**Ubiquitin-like protein NEDD8 (NEDD8), Sus scrofa [A0A287AE63]**

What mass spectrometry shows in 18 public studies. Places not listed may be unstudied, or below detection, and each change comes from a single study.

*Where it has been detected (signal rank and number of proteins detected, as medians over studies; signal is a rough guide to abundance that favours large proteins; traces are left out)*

- pancreatic ductal organoids — #820 of 8300 (1 study)
- cerebral cortex — #880 of 4600 (1 study)
- sperm — #590 of 1800 (1 study)
- endometrium — #1300 of 5100 (1 study)
- longissimus dorsi muscle — #1400 of 5100 (1 study)
- pancreas — #1700 of 6500 (2 studies, 1600 to 1900)
- airway leukocytes — #1100 of 2400 (1 study)
- lung — #1100 of 2400 (1 study)
- sperm — #970 of 1700 (1 study)
- heart left ventricle — #1700 of 3500 (1 study)
- lung — #1600 of 2800 (2 studies, 380 to 2700)
- lung lower lobe — #1900 of 3200 (1 study)
- liver — #2500 of 5600 (1 study)
- caudate nucleus — #2500 of 5100 (1 study)
- lung upper lobe — #2000 of 2900 (1 study)
- granulosa cells — #2600 of 4300 (1 study)
- pituitary gland — #3600 of 6400 (1 study)
- anterior pituitary cells — #3600 of 6400 (1 study)

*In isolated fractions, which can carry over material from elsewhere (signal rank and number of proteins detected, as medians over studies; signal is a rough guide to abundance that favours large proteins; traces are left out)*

- kidney, cytosol — #180 of 1600 (1 study)
- liver, cytosol — #350 of 1300 (1 study)